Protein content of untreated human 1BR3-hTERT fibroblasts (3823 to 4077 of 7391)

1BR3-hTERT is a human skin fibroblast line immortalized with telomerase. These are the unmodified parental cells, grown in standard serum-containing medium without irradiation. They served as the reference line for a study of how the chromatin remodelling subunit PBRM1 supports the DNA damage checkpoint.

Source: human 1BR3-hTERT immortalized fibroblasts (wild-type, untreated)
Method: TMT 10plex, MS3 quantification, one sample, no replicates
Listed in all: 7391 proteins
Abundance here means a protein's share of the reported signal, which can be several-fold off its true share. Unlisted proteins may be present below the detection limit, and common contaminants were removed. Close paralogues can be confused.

LSM3, U6 snRNA-associated Sm-like protein LSm3 | 54 ppm
ATP6AP2, Renin receptor | 54 ppm
TMEM201, Transmembrane protein 201 | 54 ppm
CHMP4A, Charged multivesicular body protein 4a | 54 ppm
COASY, Bifunctional coenzyme A synthase | 54 ppm
COX6C, Cytochrome c oxidase subunit 6C | 54 ppm
MASTL, Serine/threonine-protein kinase greatwall | 54 ppm
SYNPO, Synaptopodin | 54 ppm
CASKIN2, Caskin-2 | 54 ppm
TMEM192, Transmembrane protein 192 | 54 ppm
MRPS16, Small ribosomal subunit protein bS16m | 54 ppm
FN3KRP, Ketosamine-3-kinase | 54 ppm
STBD1, Starch-binding domain-containing protein 1 | 54 ppm
RPL7L1, Ribosomal protein uL30-like | 54 ppm
ARK2N, Protein ARK2N | 54 ppm
TMEM115, Transmembrane protein 115 | 54 ppm
NSUN4, 5-cytosine rRNA methyltransferase NSUN4 | 54 ppm
TRAPPC5, Trafficking protein particle complex subunit 5 | 54 ppm
UBE2D2, Ubiquitin-conjugating enzyme E2 D2 | 54 ppm
GBP2, Guanylate-binding protein 2 | 53 ppm
PHC2, Polyhomeotic-like protein 2 | 53 ppm
SPDL1, Protein Spindly | 53 ppm
TDRD7, Tudor domain-containing protein 7 | 53 ppm
PRPF18, Pre-mRNA-splicing factor 18 | 53 ppm
COMMD1, COMM domain-containing protein 1 | 53 ppm
DCTD, Deoxycytidylate deaminase | 53 ppm
TRMT6, tRNA (adenine(58)-N(1))-methyltransferase non-catalytic subunit TRM6 | 53 ppm
MARK2, Serine/threonine-protein kinase MARK2 | 53 ppm
JMJD1C, Probable JmjC domain-containing histone demethylation protein 2C | 53 ppm
GNAQ, Guanine nucleotide-binding protein G(q) subunit alpha | 53 ppm
VRK2, Serine/threonine-protein kinase VRK2 | 53 ppm
ORC2, Origin recognition complex subunit 2 | 53 ppm
SYF2, Pre-mRNA-splicing factor SYF2 | 53 ppm
PGLS, 6-phosphogluconolactonase | 53 ppm
MCRIP1, Mapk-regulated corepressor-interacting protein 1 | 53 ppm
EIF1, Eukaryotic translation initiation factor 1 | 53 ppm
LAPTM4A, Lysosomal-associated transmembrane protein 4A | 53 ppm
ARV1, Protein ARV1 | 53 ppm
MAIP1, m-AAA protease-interacting protein 1, mitochondrial | 53 ppm
LENG8, Leukocyte receptor cluster member 8 | 53 ppm
SAP30BP, SAP30-binding protein | 53 ppm
TANGO6, Transport and Golgi organization protein 6 homolog | 53 ppm
MED8, Mediator of RNA polymerase II transcription subunit 8 | 53 ppm
RNF113A, E3 ubiquitin-protein ligase RNF113A | 53 ppm
MORC2, ATPase MORC2 | 53 ppm
NAA35, N-alpha-acetyltransferase 35, NatC auxiliary subunit | 53 ppm
TRIM33, E3 ubiquitin-protein ligase TRIM33 | 53 ppm
COPS8, COP9 signalosome complex subunit 8 | 53 ppm
RBSN, Rabenosyn-5 | 53 ppm
TXNDC17, Thioredoxin domain-containing protein 17 | 53 ppm
SPG11, Spatacsin | 53 ppm
WASF1, Actin-binding protein WASF1 | 53 ppm
LMOD1, Leiomodin-1 | 53 ppm
ERGIC2, Endoplasmic reticulum-Golgi intermediate compartment protein 2 | 53 ppm
FANCD2, Fanconi anemia group D2 protein | 53 ppm
ZNRD2, Protein ZNRD2 | 53 ppm
DHPS, Deoxyhypusine synthase | 52 ppm
ANKRD44, Serine/threonine-protein phosphatase 6 regulatory ankyrin repeat subunit B | 52 ppm
CTHRC1, Collagen triple helix repeat-containing protein 1 | 52 ppm
HEBP1, Heme-binding protein 1 | 52 ppm
SNX29, Sorting nexin-29 | 52 ppm
COG8, Conserved oligomeric Golgi complex subunit 8 | 52 ppm
DGCR8, Microprocessor complex subunit DGCR8 | 52 ppm
MTMR2, Phosphatidylinositol-3,5-bisphosphate 3-phosphatase MTMR2 | 52 ppm
TCEAL4, Transcription elongation factor A protein-like 4 | 52 ppm
LIMCH1, LIM and calponin homology domains-containing protein 1 | 52 ppm
LRRC15, Leucine-rich repeat-containing protein 15 | 52 ppm
B3GAT3, Galactosylgalactosylxylosylprotein 3-beta-glucuronosyltransferase 3 | 52 ppm
RMDN2, Regulator of microtubule dynamics protein 2 | 52 ppm
TNIP1, TNFAIP3-interacting protein 1 | 52 ppm
SLC15A4, Solute carrier family 15 member 4 | 52 ppm
CREB1, Cyclic AMP-responsive element-binding protein 1 | 52 ppm
CGAS, Cyclic GMP-AMP synthase | 52 ppm
RHOB, Rho-related GTP-binding protein RhoB | 52 ppm
HLA-A, HLA class I histocompatibility antigen, A alpha chain | 52 ppm
TNFRSF21, Tumor necrosis factor receptor superfamily member 21 | 52 ppm
UIMC1, BRCA1-A complex subunit RAP80 | 52 ppm
SARM1, NAD(+) hydrolase SARM1 | 52 ppm
TSC22D4, TSC22 domain family protein 4 | 52 ppm
DTD1, D-aminoacyl-tRNA deacylase 1 | 52 ppm
MNAT1, CDK-activating kinase assembly factor MAT1 | 52 ppm
CDC34, Ubiquitin-conjugating enzyme E2 R1 | 52 ppm
NFIX, Nuclear factor 1 X-type | 52 ppm
GID8, Glucose-induced degradation protein 8 homolog | 52 ppm
FAM98A, Protein FAM98A | 52 ppm
MED17, Mediator of RNA polymerase II transcription subunit 17 | 52 ppm
MTRR, Methionine synthase reductase | 52 ppm
MRM1, rRNA methyltransferase 1, mitochondrial | 52 ppm
ENO2, Gamma-enolase | 52 ppm
FAM162A, Protein FAM162A | 52 ppm
EXT1, Exostosin-1 | 52 ppm
PIH1D1, PIH1 domain-containing protein 1 | 52 ppm
UBE2E1, Ubiquitin-conjugating enzyme E2 E1 | 52 ppm
NLRP10, NACHT, LRR and PYD domains-containing protein 10 | 52 ppm
NT5C, 5'(3')-deoxyribonucleotidase, cytosolic type | 52 ppm
MPHOSPH6, M-phase phosphoprotein 6 | 52 ppm
NEPRO, Nucleolus and neural progenitor protein | 52 ppm
LOX, Protein-lysine 6-oxidase | 52 ppm
CAMK2G, Calcium/calmodulin-dependent protein kinase type II subunit gamma | 52 ppm
PSMD10, 26S proteasome non-ATPase regulatory subunit 10 | 52 ppm
MOCS2, Molybdopterin synthase catalytic subunit | 52 ppm
MRPS10, Small ribosomal subunit protein uS10m | 52 ppm
ARL6IP5, PRA1 family protein 3 | 52 ppm
RBM42, RNA-binding protein 42 | 52 ppm
PMS1, PMS1 protein homolog 1 | 51 ppm
UBQLN2, Ubiquilin-2 | 51 ppm
COMMD6, COMM domain-containing protein 6 | 51 ppm
SUMO3, Small ubiquitin-related modifier 3 | 51 ppm
ARSB, Arylsulfatase B | 51 ppm
ADPGK, ADP-dependent glucokinase | 51 ppm
ARL6IP4, ADP-ribosylation factor-like protein 6-interacting protein 4 | 51 ppm
MGME1, Mitochondrial genome maintenance exonuclease 1 | 51 ppm
SYNRG, Synergin gamma | 51 ppm
RPA3, Replication protein A 14 kDa subunit | 51 ppm
CLK3, Dual specificity protein kinase CLK3 | 51 ppm
CTDSPL2, CTD small phosphatase-like protein 2 | 51 ppm
TNRC6A, Trinucleotide repeat-containing gene 6A protein | 51 ppm
RAP2B, Ras-related protein Rap-2b | 51 ppm
DCBLD2, Discoidin, CUB and LCCL domain-containing protein 2 | 51 ppm
BCKDHA, 2-oxoisovalerate dehydrogenase subunit alpha, mitochondrial | 51 ppm
SCYL2, SCY1-like protein 2 | 51 ppm
MLLT1, Protein ENL | 51 ppm
MFF, Mitochondrial fission factor | 51 ppm
RBM45, RNA-binding protein 45 | 51 ppm
MRPS21, Small ribosomal subunit protein bS21m | 51 ppm
NEO1, Neogenin | 51 ppm
MED24, Mediator of RNA polymerase II transcription subunit 24 | 51 ppm
SNF8, Vacuolar-sorting protein SNF8 | 51 ppm
TRIM21, E3 ubiquitin-protein ligase TRIM21 | 51 ppm
RPA2, Replication protein A 32 kDa subunit | 51 ppm
OXR1, Oxidation resistance protein 1 | 51 ppm
WASHC2C, WASH complex subunit 2C | 51 ppm
LRWD1, Leucine-rich repeat and WD repeat-containing protein 1 | 51 ppm
INTS8, Integrator complex subunit 8 | 51 ppm
RIGI, Antiviral innate immune response receptor RIG-I | 51 ppm
UTP25, U3 small nucleolar RNA-associated protein 25 homolog | 51 ppm
CEP290, Centrosomal protein of 290 kDa | 51 ppm
TMEM97, Sigma intracellular receptor 2 | 51 ppm
NUMBL, Numb-like protein | 51 ppm
BECN1, Beclin-1 | 51 ppm
NDUFB9, NADH dehydrogenase [ubiquinone] 1 beta subcomplex subunit 9 | 50 ppm
ARMC9, LisH domain-containing protein ARMC9 | 50 ppm
MRPS11, Small ribosomal subunit protein uS11m | 50 ppm
SEMA3C, Semaphorin-3C | 50 ppm
CD46, Membrane cofactor protein | 50 ppm
SMARCAL1, SWI/SNF-related matrix-associated actin-dependent regulator of chromatin subfamily A-like protein 1 | 50 ppm
GPSM1, G-protein-signaling modulator 1 | 50 ppm
H3-3A, Histone H3.3 | 50 ppm
DROSHA, Ribonuclease 3 | 50 ppm
MIOS, GATOR2 complex protein MIOS | 50 ppm
HEATR5B, HEAT repeat-containing protein 5B | 50 ppm
TOR1B, Torsin-1B | 50 ppm
PIN4, Peptidyl-prolyl cis-trans isomerase NIMA-interacting 4 | 50 ppm
FAM234A, Protein FAM234A | 50 ppm
RAB11A, Ras-related protein Rab-11A | 50 ppm
FNBP4, Formin-binding protein 4 | 50 ppm
TPMT, Thiopurine S-methyltransferase | 50 ppm
ZBTB38, Zinc finger and BTB domain-containing protein 38 | 50 ppm
NTM, Neurotrimin | 50 ppm
PPP1CB, Serine/threonine-protein phosphatase PP1-beta catalytic subunit | 50 ppm
PRCC, Proline-rich protein PRCC | 50 ppm
RNF169, E3 ubiquitin-protein ligase RNF169 | 50 ppm
DLGAP4, Disks large-associated protein 4 | 50 ppm
DNAJC5, DnaJ homolog subfamily C member 5 | 50 ppm
CCNK, Cyclin-K | 50 ppm
RBPJ, Recombining binding protein suppressor of hairless | 50 ppm
PDE4DIP, Myomegalin | 50 ppm
BLTP3B, Bridge-like lipid transfer protein family member 3B | 50 ppm
ESCO1, N-acetyltransferase ESCO1 | 50 ppm
RAD23A, UV excision repair protein RAD23 homolog A | 50 ppm
ATP13A3, Polyamine-transporting ATPase 13A3 | 49 ppm
RAPGEF6, Rap guanine nucleotide exchange factor 6 | 49 ppm
COG6, Conserved oligomeric Golgi complex subunit 6 | 49 ppm
MARCHF5, E3 ubiquitin-protein ligase MARCHF5 | 49 ppm
RBM3, RNA-binding protein 3 | 49 ppm
TCAF2, TRPM8 channel-associated factor 2 | 49 ppm
TSEN34, tRNA-splicing endonuclease subunit Sen34 | 49 ppm
NEGR1, Neuronal growth regulator 1 | 49 ppm
FPGS, Folylpolyglutamate synthase, mitochondrial | 49 ppm
KATNAL1, Katanin p60 ATPase-containing subunit A-like 1 | 49 ppm
ZNF629, Zinc finger protein 629 | 49 ppm
PAXX, Protein PAXX | 49 ppm
TAX1BP3, Tax1-binding protein 3 | 49 ppm
ATG2B, Autophagy-related protein 2 homolog B | 49 ppm
DOHH, Deoxyhypusine hydroxylase | 49 ppm
CNNM3, Metal transporter CNNM3 | 49 ppm
CHMP1A, Charged multivesicular body protein 1a | 49 ppm
ZSWIM8, Zinc finger SWIM domain-containing protein 8 | 49 ppm
MYL9, Myosin regulatory light polypeptide 9 | 49 ppm
POLR3C, DNA-directed RNA polymerase III subunit RPC3 | 49 ppm
GFUS, GDP-L-fucose synthase | 49 ppm
TSPO, Translocator protein | 49 ppm
ACSF3, Malonate--CoA ligase ACSF3, mitochondrial | 49 ppm
PPOX, Protoporphyrinogen oxidase | 49 ppm
NCAM2, Neural cell adhesion molecule 2 | 49 ppm
KATNB1, Katanin p80 WD40 repeat-containing subunit B1 | 49 ppm
EXOSC1, Exosome complex component CSL4 | 49 ppm
ERCC4, DNA repair endonuclease XPF | 49 ppm
SLC7A5, Large neutral amino acids transporter small subunit 1 | 49 ppm
MIA2, Melanoma inhibitory activity protein 2 | 49 ppm
IMP3, U3 small nucleolar ribonucleoprotein protein IMP3 | 49 ppm
IRF3, Interferon regulatory factor 3 | 49 ppm
FAM83D, Protein FAM83D | 49 ppm
WDR48, WD repeat-containing protein 48 | 49 ppm
TPRKB, EKC/KEOPS complex subunit TPRKB | 49 ppm
PSD3, PH and SEC7 domain-containing protein 3 | 49 ppm
ACSS3, Acyl-CoA synthetase short-chain family member 3, mitochondrial | 49 ppm
RCOR3, REST corepressor 3 | 49 ppm
MADD, MAP kinase-activating death domain protein | 49 ppm
TTC39C, Tetratricopeptide repeat protein 39C | 49 ppm
IFT74, Intraflagellar transport protein 74 homolog | 49 ppm
ENPP4, Bis(5'-adenosyl)-triphosphatase ENPP4 | 48 ppm
RECK, Reversion-inducing cysteine-rich protein with Kazal motifs | 48 ppm
MAP2K4, Dual specificity mitogen-activated protein kinase kinase 4 | 48 ppm
POP7, Ribonuclease P protein subunit p20 | 48 ppm
INTS12, Integrator complex subunit 12 | 48 ppm
DNAJB2, DnaJ homolog subfamily B member 2 | 48 ppm
KCNMA1, Calcium-activated potassium channel subunit alpha-1 | 48 ppm
MGAT4B, Alpha-1,3-mannosyl-glycoprotein 4-beta-N-acetylglucosaminyltransferase B | 48 ppm
SLC44A2, Choline transporter-like protein 2 | 48 ppm
CLGN, Calmegin | 48 ppm
KNL1, Outer kinetochore KNL1 complex subunit KNL1 | 48 ppm
FAM118B, Protein FAM118B | 48 ppm
CTBP1, C-terminal-binding protein 1 | 48 ppm
WDFY3, WD repeat and FYVE domain-containing protein 3 | 48 ppm
TSPYL1, Testis-specific Y-encoded-like protein 1 | 48 ppm
SURF1, Surfeit locus protein 1 | 48 ppm
RPTOR, Regulatory-associated protein of mTOR | 48 ppm
INPP4B, Inositol polyphosphate 4-phosphatase type II | 48 ppm
MB21D2, Nucleotidyltransferase MB21D2 | 48 ppm
PLEKHO2, Pleckstrin homology domain-containing family O member 2 | 48 ppm
TJAP1, Tight junction-associated protein 1 | 48 ppm
QRSL1, Glutamyl-tRNA(Gln) amidotransferase subunit A, mitochondrial | 48 ppm
GGPS1, Geranylgeranyl pyrophosphate synthase | 48 ppm
HSD17B11, Estradiol 17-beta-dehydrogenase 11 | 48 ppm
COL11A1, Collagen alpha-1(XI) chain | 48 ppm
CLCN7, H(+)/Cl(-) exchange transporter 7 | 48 ppm
FUNDC2, FUN14 domain-containing protein 2 | 48 ppm
KIF20B, Kinesin-like protein KIF20B | 48 ppm
PRKRA, Interferon-inducible double-stranded RNA-dependent protein kinase activator A | 48 ppm
ZFP91, E3 ubiquitin-protein ligase ZFP91 | 48 ppm
TUBA1A, Tubulin alpha-1A chain | 48 ppm
H2BC26, Histone H2B type 3-B | 48 ppm
RICTOR, Rapamycin-insensitive companion of mTOR | 48 ppm
CCS, Copper chaperone for superoxide dismutase | 48 ppm
MTA3, Metastasis-associated protein MTA3 | 48 ppm
NR2C2, Nuclear receptor subfamily 2 group C member 2 | 48 ppm
L1RE1, LINE-1 retrotransposable element ORF1 protein | 48 ppm
WAC, WW domain-containing adapter protein with coiled-coil | 48 ppm
POLR2G, DNA-directed RNA polymerase II subunit RPB7 | 48 ppm
GATB, Glutamyl-tRNA(Gln) amidotransferase subunit B, mitochondrial | 48 ppm
ARID2, AT-rich interactive domain-containing protein 2 | 48 ppm
ARMH3, Armadillo-like helical domain-containing protein 3 | 48 ppm
AHCYL1, S-adenosylhomocysteine hydrolase-like protein 1 | 48 ppm
MAPK8, Mitogen-activated protein kinase 8 | 48 ppm